== Metabolites detected in the right ventricular free wall of control male rats [1-359 of 719] ==

The right ventricular free wall was dissected from healthy adult male rats, snap frozen, and profiled by untargeted LC-MS metabolomics in positive ion mode. These animals are the untreated controls in a study of right ventricular metabolism in monocrotaline-induced pulmonary hypertension.

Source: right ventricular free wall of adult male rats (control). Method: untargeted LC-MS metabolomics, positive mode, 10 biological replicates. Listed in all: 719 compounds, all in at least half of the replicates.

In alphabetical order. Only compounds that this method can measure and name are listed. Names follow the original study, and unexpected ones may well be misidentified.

• 1,5-Anhydroglucitol
• 1-Carboxyethylisoleucine
• 1-Carboxyethylleucine
• 1-Carboxyethylphenylalanine
• 1-Carboxyethylvaline
• 1-Methyl-4-imidazoleacetic acid
• 1-Methyl-5-imidazoleacetic acid
• 1-Methyladenosine
• 1-Methylhistidine
• 1-Methylnicotinamide
• 1-Ribosylimidazoleacetic acid (tentative)
• 12,13-DiHOME
• 12-HETE
• 12-HHTrE
• 13-HODE or 9-HODE
• 15-HETE
• 18-Methylnonadecanoic acid
• 2'-Deoxyuridine
• 2,3-Dihydroxy-5-methylthio-4-pentenoic acid (tentative)
• 2,3-Dihydroxybutyric acid
• 2,3-Dihydroxyisovaleric acid
• 2,4-Dihydroxybutyric acid
• 2,6-Dihydroxybenzoic acid
• 2-Aminoadipic acid
• 2-Aminoheptanoic acid
• 2-Aminophenol sulfate
• 2-Hydroxyadipic acid
• 2-Hydroxybutyric acid or 2-Hydroxyisobutyric acid
• 2-Hydroxydecanoic acid
• 2-Hydroxyglutaric acid
• 2-Hydroxyheptanoic acid (tentative)
• 2-Hydroxyisovaleric acid
• 2-Hydroxyoctanoic acid
• 2-Hydroxypalmitic acid
• 2-Methylcitric acid or Homocitric acid
• 2-Naphthol sulfate
• 2-O-Methylascorbic acid
• 2-Oxoarginine (tentative)
• 2-Oxoglutaric acid
• 2-Phosphoglyceric acid
• 3'-Dephospho-acetyl-CoA
• 3'-Dephospho-CoA-glutathione (tentative)
• 3,4-Dihydroxybutyric acid
• 3-Aminoisobutyric acid
• 3-Hydroxy-2-ethylpropionic acid
• 3-Hydroxy-3-methylglutaric acid
• 3-Hydroxyadipic acid
• 3-Hydroxybutyric acid
• 3-Hydroxydecanoic acid
• 3-Hydroxydodecanoic acid
• 3-Hydroxyhexadecanoic acid
• 3-Hydroxyhexanoic acid
• 3-Hydroxyhexanoylcarnitine
• 3-Hydroxyisobutyric acid
• 3-Hydroxyisovaleric acid
• 3-Hydroxyisovalerylcarnitine
• 3-Hydroxyoctanoic acid
• 3-Hydroxyoleic acid (tentative)
• 3-Hydroxytetradecanoic acid
• 3-Methoxytyrosine
• 3-Methyl-2-oxobutanoic acid
• 3-Methylglutaconic acid
• 3-Methylhistidine
• 3-Phenylpropanoic acid
• 3-Phosphoglyceric acid
• 3-Ureidopropionic acid
• 4-Acetamidobutanoic acid
• 4-Ethylphenol glucuronide
• 4-Ethylphenyl sulfate
• 4-Guanidinobutanoic acid
• 4-Hydroxybutyric acid
• 4-Hydroxyglutamic acid
• 4-Hydroxynonenal-glutathione
• 4-Hydroxyphenyllactic acid
• 4-Methylcatechol sulfate
• 4-Pyridoxic acid
• 4-Vinylphenol sulfate
• 5'-Methylthioadenosine
• 5,6-Dihydrouridine
• 5-(Galactosylhydroxy)lysine
• 5-Aminovaleric acid
• 5-Aminovaleric acid betaine
• 5-HETE
• 5-Hydroxylysine
• 5-Methyl-2'-deoxycytidine
• 5-Methylcytidine
• 5-Methylthioribose
• 6-Oxolithocholic acid
• 6-Phosphogluconic acid
• 7-HOCA
• 7-Ketodeoxycholic acid
• 7-Methylguanine
• 9,10-DiHOME
• Acetyl-CoA
• Acetylcholine
• Acetylphosphate
• Acisoga
• Aconitic acid
• Adenine
• Adenosine
• Adenosine 3',5'-diphosphate
• Adenylosuccinic acid
• ADP
• ADP-ribose
• AICAR
• Alanine
• Alanylleucine
• Allantoin
• alpha-CEHC sulfate
• alpha-Ketoglutaramate (tentative)
• alpha-Muricholic acid
• alpha-Tocopherol
• alpha-Tocotrienol
• AMP
• Anserine
• Arabitol or Xylitol
• Arabonic acid or Xylonic acid
• Arachidonic acid
• Arachidonoyl ethanolamide
• Arachidonoyl-CoA
• Arginine
• Argininosuccinic acid
• Ascorbic acid
• Ascorbic acid 2-sulfate
• Ascorbic acid 3-sulfate (tentative)
• Asparagine
• Aspartic acid
• Benzoic acid
• beta-Citrylglutamic acid
• beta-Muricholic acid
• beta-Sitosterol
• Betaine
• Biliverdin
• Butyrylglycine
• C-Glycosyltryptophan
• cAMP
• Campesterol
• CAR 10:0
• CAR 10:0;OH
• CAR 10:1
• CAR 12:0
• CAR 12:1
• CAR 14:0
• CAR 14:1 (tentative)
• CAR 15:0 (tentative)
• CAR 16:0
• CAR 16:0;OH
• CAR 16:1 (tentative)
• CAR 17:0 (tentative)
• CAR 18:0
• CAR 18:1
• CAR 18:1;OH
• CAR 18:2 (tentative)
• CAR 18:3 (tentative)
• CAR 20:0 (tentative)
• CAR 20:1 (tentative)
• CAR 20:2 (tentative)
• CAR 20:3 (tentative)
• CAR 20:4
• CAR 22:0 (tentative)
• CAR 22:1 (tentative)
• CAR 22:2 (tentative)
• CAR 22:3 (tentative)
• CAR 22:4 (tentative)
• CAR 22:5 (tentative)
• CAR 22:6 (tentative)
• CAR 24:0 (tentative)
• CAR 24:1 (tentative)
• CAR 24:2 (tentative)
• CAR 26:1 (tentative)
• CAR 2:0
• CAR 3:0
• CAR 3:0;DC
• CAR 4:0
• CAR 4:0;DC
• CAR 4:0;OH
• CAR 4:1
• CAR 5:0
• CAR 6:0
• CAR 6:0;OH
• CAR 8:0
• CAR 8:0;OH
• CAR 9:0
• Carboxyethyl-GABA
• Carnitine
• Carnosine
• Catechol sulfate
• CDP
• CDP-choline
• CDP-ethanolamine
• Cer 18:0;O2/16:0
• Cer 18:1;O2/16:0
• Cer 18:1;O2/18:0 (tentative)
• Cer 18:2;O2/16:0 (tentative)
• Cer 35:1;O2 (tentative)
• Cer 42:3;O2 (tentative)
• Chenodeoxycholic acid
• chiro-Inositol
• Cholest-4-en-3-one
• Cholesterol
• Cholesterol sulfate
• Cholic acid
• Choline
• Citric acid
• Citrulline
• CMP
• CMP-N-acetylneuraminic acid
• CoA
• CoA-glutathione (tentative)
• Corticosterone
• Creatine
• Creatinine
• Cystathionine
• Cysteic acid
• Cysteine
• Cysteine-glutathione disulfide
• Cysteinesulfinic acid
• Cysteinylglycine
• Cytidine
• Cytosine
• Daidzein
• Daidzein sulfate
• dAMP
• dCMP
• Dehydroascorbic acid
• Deoxyadenosine
• Deoxycarnitine
• Deoxycytidine
• Deoxyguanosine
• Deoxyinosine
• Dephospho-CoA
• DG 16:0_18:1 (tentative)
• DG 16:0_18:2 (tentative)
• DG 16:0_18:3 (tentative)
• DG 16:0_20:4 (tentative)
• DG 16:0_22:6 (tentative)
• DG 16:1_18:2 (tentative)
• DG 18:0/20:4 (tentative)
• DG 18:0_18:2 (tentative)
• DG 18:0_22:6 (tentative)
• DG 18:1_18:1 (tentative)
• DG 18:1_18:2
• DG 18:1_20:4 (tentative)
• DG 18:2_18:2 (tentative)
• DG 18:2_18:3 (tentative)
• DG 18:2_20:4 (tentative)
• DG 18:2_22:6 (tentative)
• DG 34:3 (tentative)
• DHA
• Dihydroxyacetone phosphate
• Dimethyl sulfone
• Dimethylglycine
• Dimethylmalonic acid
• Dodecanedioic acid
• dTMP
• EPA
• Equol glucuronide
• Equol sulfate
• Ergothioneine
• Erythronic acid (tentative)
• Ethylmalonic acid
• FA 10:0
• FA 12:1
• FA 12:2 (tentative)
• FA 14:2 (tentative)
• FA 16:1;DC (tentative)
• FA 16:2
• FA 16:3
• FA 17:0
• FA 17:1
• FA 18:3
• FA 19:0
• FA 19:1
• FA 20:0
• FA 20:1
• FA 20:2
• FA 20:3
• FA 22:1
• FA 22:2
• FA 22:3
• FA 22:3 (tentative)
• FA 22:4
• FA 22:5
• FA 24:6
• FA 8:0
• FAD
• Ferulic acid 4-sulfate
• FMN
• Fructose
• Fructosyllysine
• Fumaric acid
• Galactitol
• Galactonic acid
• Galactose 1-phosphate
• gamma-Glutamyl-epsilon-lysine
• gamma-Glutamylglutamic acid
• gamma-Glutamylglutamine
• gamma-Glutamylhistidine
• gamma-Glutamylisoleucine (tentative)
• gamma-Glutamylleucine
• gamma-Glutamyllysine
• gamma-Glutamylmethionine
• gamma-Glutamylphenylalanine
• gamma-Glutamylthreonine
• gamma-Glutamylvaline
• gamma-Tocopherol or beta-Tocopherol
• Gluconic acid
• Glucosamine 6-phosphate
• Glucose
• Glucose 6-phosphate
• Glucuronic acid
• Glutamic acid
• Glutamic acid 5-methyl ester
• Glutamine
• Glutaric acid
• Glutathione
• Glutathione disulfide
• Glyceric acid
• Glycerol
• Glycerol 3-phosphate
• Glycerophosphocholine
• Glycerophosphoethanolamine
• Glycerophosphoglycerol
• Glycerophosphoinositol (tentative)
• Glycerophosphoserine (tentative)
• Glycine
• Glycocholic acid
• Glycohyodeoxycholic acid
• Glycylleucine
• Glycylvaline
• GMP
• Guaiacol sulfate
• Guanidoacetic acid
• Guanine
• Guanosine
• Gulonic acid (tentative)
• Heme
• Hercynine (tentative)
• Hexadecanedioic acid
• Hexanoyltaurine
• HexCer 18:1;O2/16:0
• HexCer 18:1;O2/18:0
• Hippuric acid
• Histamine
• Histidine
• Homoarginine
• Homocitrulline
• Homostachydrine (tentative)
• Hydroquinone sulfate
• Hydroxyproline
• Hydroxytrimethyllysine (tentative)
• Hypotaurine
• Hypoxanthine
• Imidazoleacetic acid
• Imidazolelactic acid
• Imidazolepropionic acid
• IMP
• Indole-3-carboxaldehyde
• Indoleacetic acid

The list is unranked and covers chemistry expected of heart muscle, including creatine, phosphocreatine, the buffering dipeptides carnosine and anserine, and a broad series of acylcarnitines. Plant-derived compounds such as daidzein, equol, campesterol and beta-sitosterol most likely come from the chow. Bile acids are probably carried in by the blood the tissue contains.